**Diaminobutyrate-pyruvate aminotransferase (SCO6279) in Streptomyces coelicolor**

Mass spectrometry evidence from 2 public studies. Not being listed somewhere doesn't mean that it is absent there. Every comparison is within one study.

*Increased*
- 65 h vs 33 h after inoculation (after vs before phosphate depletion) — mycelium of Streptomyces coelicolor M1152 from batch fermentations — quantified only in M1152 65 h (n=3)
- strain 2H1A vs wild type — Streptomyces coelicolor colonies grown on SFM agar — 4.1x (n=3)
- strain 2H1I vs wild type — Streptomyces coelicolor colonies grown on SFM agar — 12x (n=3)
- strain 8H1B vs wild type — Streptomyces coelicolor colonies grown on SFM agar — 6x (n=3)
- strain 9H1A vs wild type — Streptomyces coelicolor colonies grown on SFM agar — 13x (n=3)
- strain 9H1B vs wild type — Streptomyces coelicolor colonies grown on SFM agar — 4.7x (n=3)

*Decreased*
- M1152 vs M145 at 33 h after inoculation — mycelium of Streptomyces coelicolor M1152 from batch fermentations vs mycelium of Streptomyces coelicolor M145 from batch fermentations — quantified only in M145 33 h (n=3)